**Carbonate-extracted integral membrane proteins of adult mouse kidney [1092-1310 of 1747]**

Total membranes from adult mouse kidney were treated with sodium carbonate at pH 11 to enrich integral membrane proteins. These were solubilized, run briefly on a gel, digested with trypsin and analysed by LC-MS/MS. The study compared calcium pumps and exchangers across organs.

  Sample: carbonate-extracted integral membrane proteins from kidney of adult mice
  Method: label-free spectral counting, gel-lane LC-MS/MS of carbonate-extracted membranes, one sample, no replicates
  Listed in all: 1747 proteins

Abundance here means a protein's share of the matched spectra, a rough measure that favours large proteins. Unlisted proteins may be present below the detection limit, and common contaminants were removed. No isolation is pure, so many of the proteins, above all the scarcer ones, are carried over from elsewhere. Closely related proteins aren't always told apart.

St6galnac2 (Alpha-N-acetylgalactosaminide alpha-2,6-sialyltransferase 2): 0.022%, known location: Golgi; Gna14 (Guanine nucleotide-binding protein subunit alpha-14): 0.022%; Hyal2 (Hyaluronidase-2): 0.022%, known location: cell membrane; Hagh (Hydroxyacylglutathione hydrolase, mitochondrial): 0.022%, known location: mitochondrion and cytoplasm; Cd151 (CD151 antigen): 0.022%, known location: cell membrane; Alcam (CD166 antigen): 0.022%, known location: cell membrane and cell projection; Pex6 (Peroxisomal ATPase PEX6): 0.022%, known location: cytoplasm and cytosol; Aqp2 (Aquaporin-2): 0.022%, known location: apical cell membrane and basolateral cell membrane; Slc2a5 (Solute carrier family 2, facilitated glucose transporter member 5): 0.022%, known location: apical cell membrane and cell membrane; Slc10a2 (Ileal sodium/bile acid cotransporter): 0.022%, known location: membrane.
Stx8 (Syntaxin-8): 0.022%, known location: membrane; Rpl15 (Large ribosomal subunit protein eL15): 0.022%, known location: cytoplasm; Slc7a13 (Solute carrier family 7 member 13): 0.022%, known location: apical cell membrane; Tor1aip2 (Torsin-1A-interacting protein 2): 0.022%, known location: endoplasmic reticulum and nucleus; Slc16a7 (Monocarboxylate transporter 2): 0.022%, known location: cell membrane and cytoplasm; Sppl2a (Signal peptide peptidase-like 2A): 0.022%, known location: late endosome membrane and lysosome; Pccb (Propionyl-CoA carboxylase beta chain, mitochondrial): 0.022%, known location: mitochondrion; Oat (Ornithine aminotransferase, mitochondrial): 0.022%, known location: mitochondrion; Agpat2 (1-acyl-sn-glycerol-3-phosphate acyltransferase beta): 0.022%, known location: endoplasmic reticulum; Jup (Junction plakoglobin): 0.022%, known location: cell junction and adherens junction.
Slc44a1 (Choline transporter-like protein 1): 0.022%, known location: cell membrane and mitochondrion; Tpp1 (Tripeptidyl-peptidase 1): 0.022%, known location: lysosome and melanosome; Lpl (Lipoprotein lipase): 0.022%, known location: cell membrane and secreted; Cyp2d22 (Cytochrome P450): 0.022%; Erlec1 (Endoplasmic reticulum lectin 1): 0.022%, known location: endoplasmic reticulum; Wls (Protein wntless homolog): 0.022%, known location: Golgi and cytoplasmic vesicle membrane; Rab4b (Ras-related protein Rab-4B): 0.022%, known location: cell membrane and early endosome membrane; Slc22a19 (Solute carrier family 22 member 19): 0.022%, known location: apical cell membrane; Lmf1 (Lipase maturation factor 1): 0.022%, known location: endoplasmic reticulum; Abcd4 (Lysosomal cobalamin transporter ABCD4): 0.022%, known location: endoplasmic reticulum and lysosome.
L2hgdh (L-2-hydroxyglutarate dehydrogenase, mitochondrial): 0.022%, known location: mitochondrion; Ap1b1 (AP-1 complex subunit beta-1): 0.022%, known location: cytoplasmic vesicle and clathrin-coated vesicle membrane; Aldh8a1 (2-aminomuconic semialdehyde dehydrogenase): 0.022%, known location: cytoplasm; Cisd3 (CDGSH iron-sulfur domain-containing protein 3, mitochondrial): 0.022%, known location: mitochondrion; Msra (Mitochondrial peptide methionine sulfoxide reductase): 0.022%, known location: mitochondrion and cytoplasm; Ist1 (IST1 homolog): 0.022%, known location: cytoplasmic vesicle and cytoplasm; Scin (Scinderin): 0.022%, known location: cytoplasm and cytoskeleton; Dao (D-amino-acid oxidase): 0.022%, known location: peroxisome and cytoplasm; Hgsnat (Heparan-alpha-glucosaminide N-acetyltransferase): 0.019%, known location: lysosome; Ufl1 (E3 UFM1-protein ligase 1): 0.019%, known location: endoplasmic reticulum and cytoplasm.
Atp5mj (ATP synthase F(0) complex subunit j, mitochondrial): 0.019%, known location: mitochondrion; Abhd14b (Putative protein-lysine deacylase ABHD14B): 0.019%, known location: cytoplasm and nucleus; Tspan14 (Tetraspanin-14): 0.019%, known location: cell membrane; Dad1 (Dolichyl-diphosphooligosaccharide--protein glycosyltransferase subunit DAD1): 0.019%, known location: endoplasmic reticulum; Lbr (Delta(14)-sterol reductase LBR): 0.019%, known location: nucleus and cytoplasm; Timm10b (Mitochondrial import inner membrane translocase subunit Tim10 B): 0.019%, known location: mitochondrion; Hao2 (2-Hydroxyacid oxidase 2): 0.019%, known location: peroxisome; Cwh43 (PGAP2-interacting protein): 0.019%, known location: membrane; Lman2l (VIP36-like protein): 0.019%, known location: endoplasmic reticulum and Golgi; Ssr4 (Translocon-associated protein subunit delta): 0.019%, known location: endoplasmic reticulum.
Mfsd4b5 (Major facilitator superfamily domain containing 4B5): 0.019%; Nckap1 (Nck-associated protein 1): 0.019%, known location: cell membrane and cell projection; Plekha7 (Pleckstrin homology domain-containing family A member 7): 0.019%, known location: cell junction and adherens junction; Hax1 (HCLS1-associated protein X-1): 0.019%, known location: mitochondrion and endoplasmic reticulum; Chmp2a (Charged multivesicular body protein 2a): 0.019%, known location: late endosome membrane and cytoplasm; Cd82 (CD82 antigen): 0.019%, known location: cell membrane and cytoplasmic vesicle; Rpl14 (Large ribosomal subunit protein eL14): 0.019%, known location: cytoplasm; Timm9 (Mitochondrial import inner membrane translocase subunit Tim9): 0.019%, known location: mitochondrion; C1galt1c1 (C1GALT1-specific chaperone 1): 0.019%, known location: membrane; Sdc4 (Syndecan-4): 0.019%, known location: membrane and secreted.
Ank2 (Ankyrin-2): 0.019%, known location: cytoplasm and cytoskeleton; Pam16 (Mitochondrial import inner membrane translocase subunit TIM16): 0.019%, known location: mitochondrion; Coa7 (Cytochrome c oxidase assembly factor 7): 0.019%, known location: mitochondrion; Tmem14c (Transmembrane protein 14C): 0.019%, known location: mitochondrion; Slc39a7 (Zinc transporter SLC39A7): 0.019%, known location: endoplasmic reticulum and Golgi; Vmp1 (Vacuole membrane protein 1): 0.019%, known location: endoplasmic reticulum and cell membrane; Gosr2 (Golgi SNAP receptor complex member 2): 0.019%, known location: Golgi and endoplasmic reticulum; Rpl32 (Large ribosomal subunit protein eL32): 0.019%, known location: cytoplasm; Rap1a (Ras-related protein Rap-1A): 0.019%, known location: cell membrane and cell junction; Sco2 (Protein SCO2 homolog, mitochondrial): 0.019%, known location: mitochondrion.
Vamp7 (Vesicle-associated membrane protein 7): 0.019%, known location: cytoplasmic vesicle and secretory vesicle membrane; Prodh2 (Hydroxyproline dehydrogenase): 0.019%; Cyp21 (Steroid 21-hydroxylase): 0.019%, known location: endoplasmic reticulum and microsome membrane; Csad (Cysteine sulfinic acid decarboxylase): 0.019%; Chmp1a (Charged multivesicular body protein 1a): 0.019%, known location: cytoplasm and endosome membrane; Abhd2 (Monoacylglycerol lipase ABHD2): 0.019%, known location: cell membrane and cytoplasmic vesicle; Slc7a7 (Y+L amino acid transporter 1): 0.019%, known location: basolateral cell membrane; Tmem229a (Transmembrane protein 229A): 0.019%, known location: membrane; Tmem256 (Transmembrane protein 256): 0.019%, known location: membrane; Chpt1 (Cholinephosphotransferase 1): 0.019%, known location: Golgi.
Slco4c1 (Solute carrier organic anion transporter family member 4C1): 0.019%, known location: basolateral cell membrane; Slc7a9 (b(0,+)-type amino acid transporter 1): 0.019%, known location: apical cell membrane; Tkfc (Triokinase/FMN cyclase): 0.019%; Tmem176a (Transmembrane protein 176A): 0.019%, known location: membrane; Slc25a36 (Solute carrier family 25 member 36): 0.019%, known location: mitochondrion; Lad1 (Ladinin-1): 0.019%, known location: secreted and extracellular space; Mtx3 (Metaxin): 0.019%; Lima1 (LIM domain and actin-binding protein 1): 0.019%, known location: cytoplasm and cell junction; Cd47 (Leukocyte surface antigen CD47): 0.019%, known location: cell membrane; Tmco1 (Calcium load-activated calcium channel): 0.019%, known location: endoplasmic reticulum and Golgi.
Ano10 (Anoctamin-10): 0.019%, known location: cell membrane; Sod2 (Superoxide dismutase [Mn], mitochondrial): 0.019%, known location: mitochondrion; Maip1 (m-AAA protease-interacting protein 1, mitochondrial): 0.019%, known location: mitochondrion; Pex11g (Peroxisomal membrane protein 11C): 0.019%, known location: peroxisome; Acsm1 (Acyl-coenzyme A synthetase ACSM1, mitochondrial): 0.019%, known location: mitochondrion; Spns1 (Protein spinster homolog 1): 0.019%, known location: lysosome; Timmdc1 (Complex I assembly factor TIMMDC1, mitochondrial): 0.019%, known location: mitochondrion; Slc2a9 (Solute carrier family 2, facilitated glucose transporter member 9): 0.019%, known location: basolateral cell membrane and apical cell membrane; Adhfe1 (Hydroxyacid-oxoacid transhydrogenase, mitochondrial): 0.019%, known location: mitochondrion; Cryl1 (Lambda-crystallin homolog): 0.019%, known location: cytoplasm.
Timm21 (Mitochondrial import inner membrane translocase subunit Tim21): 0.019%, known location: mitochondrion; Pter (N-acetyltaurine hydrolase): 0.019%, known location: cytoplasm and cytosol; Myo7a (Unconventional myosin-VIIa): 0.019%, known location: cytoplasm and cell cortex; Ak4 (Adenylate kinase 4, mitochondrial): 0.019%, known location: mitochondrion; Kcnj15 (ATP-sensitive inward rectifier potassium channel 15): 0.019%, known location: membrane and cell membrane; Vps35 (Vacuolar protein sorting-associated protein 35): 0.019%, known location: cytoplasm and membrane; Tacstd2 (Tumor-associated calcium signal transducer 2): 0.019%, known location: membrane; Pigo (GPI ethanolamine phosphate transferase 3, catalytic subunit): 0.019%, known location: endoplasmic reticulum; Tmx1 (Thioredoxin-related transmembrane protein 1): 0.019%, known location: endoplasmic reticulum and mitochondrion; Lamc1 (Laminin subunit gamma-1): 0.019%, known location: secreted and extracellular space.
Rps13 (Small ribosomal subunit protein uS15): 0.019%, known location: cytoplasm and nucleus; Mgat1 (Alpha-1,3-mannosyl-glycoprotein 2-beta-N-acetylglucosaminyltransferase): 0.019%, known location: Golgi and cytoplasm; Rpl27a (Large ribosomal subunit protein uL15): 0.019%, known location: cytoplasm; Vat1 (Synaptic vesicle membrane protein VAT-1 homolog): 0.019%, known location: cytoplasm and mitochondrion; Rtn4 (Reticulon-4): 0.019%, known location: endoplasmic reticulum and cell membrane; Rplp0 (Large ribosomal subunit protein uL10): 0.019%, known location: nucleus and cytoplasm; Rpl23a (Large ribosomal subunit protein uL23): 0.019%, known location: cytoplasm and nucleus; Myo15b (Myosin XVB): 0.019%; Ctsd (Cathepsin D): 0.019%, known location: lysosome and melanosome; Cct5 (T-complex protein 1 subunit epsilon): 0.019%, known location: cytoplasm and cytoskeleton.
Prom2 (Prominin-2): 0.019%, known location: apical cell membrane and basolateral cell membrane; Eif4a1 (Eukaryotic initiation factor 4A-I): 0.019%, known location: cytoplasm and perinuclear region; Trabd (TraB domain-containing protein): 0.019%; Mttp (Microsomal triglyceride transfer protein large subunit): 0.019%, known location: endoplasmic reticulum and Golgi; Ly6c1 (Lymphocyte antigen 6C1): 0.019%, known location: cell membrane; Cav1 (Caveolin-1): 0.019%, known location: Golgi and cell membrane; Arl6ip5 (PRA1 family protein 3): 0.019%, known location: endoplasmic reticulum and cell membrane; H2ax (Histone H2AX): 0.019%, known location: nucleus and chromosome; Prdx3 (Thioredoxin-dependent peroxide reductase, mitochondrial): 0.019%, known location: mitochondrion and cytoplasm; Ywhag (14-3-3 protein gamma): 0.019%, known location: cytoplasm and cytosol.
Cux1 (Protein CASP): 0.019%, known location: Golgi; Pigk (GPI-anchor transamidase): 0.019%, known location: endoplasmic reticulum; Htatip2 (Protein HTATIP2): 0.019%, known location: cytoplasm; Rab24 (Ras-related protein Rab-24): 0.019%, known location: cytoplasm and cytosol; Ergic2 (Endoplasmic reticulum-Golgi intermediate compartment protein 2): 0.019%, known location: endoplasmic reticulum and Golgi; Kdsr (3-ketodihydrosphingosine reductase): 0.019%, known location: endoplasmic reticulum; Rps3 (Small ribosomal subunit protein uS3): 0.019%, known location: cytoplasm and nucleus; Pacsin3 (Protein kinase C and casein kinase II substrate protein 3): 0.019%, known location: cytoplasm and cell membrane; Tmed5 (Transmembrane emp24 domain-containing protein 5): 0.019%, known location: endoplasmic reticulum and Golgi; Cryab (Alpha-crystallin B chain): 0.019%, known location: cytoplasm and cytosol.
Ufsp2 (Ufm1-specific protease 2): 0.019%, known location: endoplasmic reticulum and cytoplasm; Rusf1 (RUS family member 1): 0.019%, known location: membrane; Rpl19 (Large ribosomal subunit protein eL19): 0.019%, known location: cytoplasm; Plpp1 (Phospholipid phosphatase 1): 0.019%, known location: cell membrane and apical cell membrane; Tapt1 (Transmembrane anterior posterior transformation protein 1): 0.019%, known location: cytoplasm and cytoskeleton; Mfsd1 (Lysosomal dipeptide transporter MFSD1): 0.016%, known location: lysosome; Tspan8 (Tetraspanin-8): 0.016%, known location: cell membrane; Mtatp8 (ATP synthase F(0) complex subunit 8): 0.016%, known location: mitochondrion; Ndufb1 (NADH dehydrogenase [ubiquinone] 1 beta subcomplex subunit 1): 0.016%, known location: mitochondrion; Os9 (Protein OS-9): 0.016%, known location: endoplasmic reticulum.
Gpr107 (Protein GPR107): 0.016%, known location: cell membrane and Golgi; Isoc2a (Isochorismatase domain-containing protein 2A): 0.016%, known location: cytoplasm and nucleus; Gsta1 (Glutathione S-transferase A1): 0.016%; Plpp3 (Phospholipid phosphatase 3): 0.016%, known location: cell membrane and basolateral cell membrane; Creld1 (Protein disulfide isomerase Creld1): 0.016%, known location: membrane; Anxa5 (Annexin A5): 0.016%; Cldn10 (Claudin-10): 0.016%, known location: cell junction and tight junction; P2rx4 (P2X purinoceptor 4): 0.016%, known location: cell membrane and lysosome; Cyp2s1 (Cytochrome P450 2S1): 0.016%, known location: endoplasmic reticulum and microsome membrane; Htra2 (Serine protease HTRA2, mitochondrial): 0.016%, known location: mitochondrion.
Kiaa0319l (Dyslexia-associated protein KIAA0319-like protein): 0.016%, known location: cytoplasmic granule membrane and Golgi; Pals2 (Protein PALS2): 0.016%, known location: membrane; Cd38 (ADP-ribosyl cyclase/cyclic ADP-ribose hydrolase 1): 0.016%, known location: membrane; Vti1b (Vesicle transport through interaction with t-SNAREs homolog 1B): 0.016%, known location: early endosome membrane and late endosome membrane; Ptrh2 (Peptidyl-tRNA hydrolase 2, mitochondrial): 0.016%, known location: mitochondrion; Golga7 (Golgin subfamily A member 7): 0.016%, known location: Golgi; Dhcr7 (7-dehydrocholesterol reductase): 0.016%, known location: endoplasmic reticulum; Gstt2 (Glutathione S-transferase theta-2): 0.016%, known location: cytoplasm and cytosol; Esyt2 (Extended synaptotagmin-2): 0.016%, known location: cell membrane and endoplasmic reticulum; Ndufaf3 (NADH dehydrogenase [ubiquinone] 1 alpha subcomplex assembly factor 3): 0.016%, known location: nucleus and mitochondrion.
Yipf3 (Protein YIPF3): 0.016%, known location: cell membrane and Golgi; Gstp1 (Glutathione S-transferase P 1): 0.016%, known location: cytoplasm and mitochondrion; Oxa1l (Mitochondrial inner membrane protein OXA1L): 0.016%, known location: mitochondrion; Sqle (Squalene monooxygenase): 0.016%, known location: microsome membrane and endoplasmic reticulum; Entpd1 (Ectonucleoside triphosphate diphosphohydrolase 1): 0.016%, known location: membrane and caveola; Napsa (Napsin-A): 0.016%, known location: secreted; Ktn1 (Kinectin): 0.016%, known location: endoplasmic reticulum; Pigb (GPI alpha-1,2-mannosyltransferase 3): 0.016%, known location: endoplasmic reticulum; Adcy6 (Adenylate cyclase type 6): 0.016%, known location: cell membrane and cell projection; Cdh2 (Cadherin-2): 0.016%, known location: cell membrane and sarcolemma.
Cnnm2 (Metal transporter CNNM2): 0.016%, known location: cell membrane; Rpl34 (Large ribosomal subunit protein eL34): 0.016%, known location: cytoplasm and cytosol; Paqr9 (Membrane progesterone receptor epsilon): 0.016%, known location: cell membrane; Hoga1 (4-hydroxy-2-oxoglutarate aldolase, mitochondrial): 0.016%, known location: mitochondrion; Cth (Cystathionine gamma-lyase): 0.016%, known location: cytoplasm; F630007L15Rik (Envelope protein): 0.016%; Hsd3b1 (3 beta-hydroxysteroid dehydrogenase/Delta 5-->4-isomerase type 1): 0.016%, known location: endoplasmic reticulum and mitochondrion; Tmem9b (Transmembrane protein 9B): 0.016%, known location: lysosome and early endosome membrane; Igtp (Immunity-related GTPase family M protein 3): 0.016%, known location: endoplasmic reticulum and cytoplasmic vesicle membrane; Napa (Alpha-soluble NSF attachment protein): 0.016%, known location: cell membrane.
Tmem87a (Transmembrane protein 87A): 0.016%, known location: cell membrane and Golgi; Ppp1cb (Serine/threonine-protein phosphatase PP1-beta catalytic subunit): 0.016%, known location: cytoplasm and nucleus; Rdh16f2 (Cis-retinol/3alpha hydroxysterol short-chain dehydrogenase-like protein): 0.016%; Ostc (Oligosaccharyltransferase complex subunit OSTC): 0.016%, known location: endoplasmic reticulum and membrane; Rab32 (Ras-related protein Rab-32): 0.016%, known location: mitochondrion and cytoplasmic vesicle; Gm58354 (Predicted gene, 58354): 0.016%; Slc26a6 (Solute carrier family 26 member 6): 0.016%, known location: cell membrane and apical cell membrane; Echdc2 (Enoyl-CoA hydratase domain-containing protein 2, mitochondrial): 0.016%, known location: mitochondrion; Eef1g (Elongation factor 1-gamma): 0.016%; Pon3 (Serum paraoxonase/lactonase 3): 0.016%, known location: secreted and extracellular space.
Ndst1 (Bifunctional heparan sulfate N-deacetylase/N-sulfotransferase 1): 0.016%, known location: Golgi; Slc19a3 (Thiamine transporter 2): 0.016%, known location: membrane; Rhcg (Ammonium transporter Rh type C): 0.016%, known location: apical cell membrane; Gosr1 (Golgi SNAP receptor complex member 1): 0.016%, known location: Golgi; Itm2b (Integral membrane protein 2B): 0.016%, known location: Golgi and cell membrane; Mtfp1 (Mitochondrial fission process protein 1): 0.016%, known location: mitochondrion; Ergic3 (Endoplasmic reticulum-Golgi intermediate compartment protein 3): 0.016%, known location: endoplasmic reticulum and Golgi; Ppic (Peptidyl-prolyl cis-trans isomerase C): 0.016%, known location: cytoplasm; B4galt1 (Beta-1,4-galactosyltransferase 1): 0.016%, known location: Golgi and cell membrane; Tmem177 (Transmembrane protein 177): 0.016%, known location: mitochondrion.
Coa3 (Cytochrome c oxidase assembly factor 3 homolog, mitochondrial): 0.016%, known location: mitochondrion; Psma4 (Proteasome subunit alpha type-4): 0.016%, known location: cytoplasm and nucleus; Abhd6 (Monoacylglycerol lipase ABHD6): 0.016%, known location: late endosome membrane and lysosome; Cadm1 (Cell adhesion molecule 1): 0.016%, known location: cell membrane and synaptic cell membrane; P33monox (Putative monooxygenase p33MONOX): 0.016%, known location: cytoplasm; Pgam2 (Phosphoglycerate mutase 2): 0.016%; Emb (Embigin): 0.016%, known location: cell membrane and synapse; Enpp1 (Ectonucleotide pyrophosphatase/phosphodiesterase family member 1): 0.016%, known location: cell membrane and basolateral cell membrane; Clcn3 (H(+)/Cl(-) exchange transporter 3): 0.016%, known location: cytoplasmic vesicle and secretory vesicle membrane.